**Drosophila melanogaster LD10016p (Dmel\CG2004) [Q9W3C3]**

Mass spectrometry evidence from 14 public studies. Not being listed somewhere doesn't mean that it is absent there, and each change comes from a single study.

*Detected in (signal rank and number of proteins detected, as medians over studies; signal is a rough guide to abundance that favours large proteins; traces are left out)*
- S2 cells (Drosophila melanogaster with Cricket paralysis virus): no. 380 of 1400 (1 study)
- S2 cells: no. 400 of 1400 (1 study)
- embryo: no. 570 of 1600 (1 study)
- head: no. 1100 of 5300 (3 studies, 280 to 1100)
- prepupa: no. 1200 of 6900 (1 study)
- midgut: no. 720 of 1900 (2 studies, 520 to 930)
- larva: no. 1300 of 5100 (2 studies, 1200 to 1400)
- male accessory gland: no. 810 of 1600 (1 study)
- testis: no. 1500 of 5700 (1 study)

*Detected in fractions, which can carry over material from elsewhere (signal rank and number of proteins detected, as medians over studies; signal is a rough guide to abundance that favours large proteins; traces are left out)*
- L2-4 cells, cytoplasm: no. 530 of 3300 (1 study)
- L2-4 cells, membranes: no. 900 of 3900 (1 study)

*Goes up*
- Drosophila melanogaster prepupae; Lsp2 knockdown vs control: 1.7-fold (n=6)

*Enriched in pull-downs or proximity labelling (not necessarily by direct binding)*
- immunoprecipitates from synaptosome preparations of adult Drosophila melanogaster heads; anti-BRP immunoprecipitation vs IgG control: 6.5-fold (n=4)

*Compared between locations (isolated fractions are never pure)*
- Drosophila melanogaster; jump muscle vs flight muscle: 1.3-fold lower (n=2)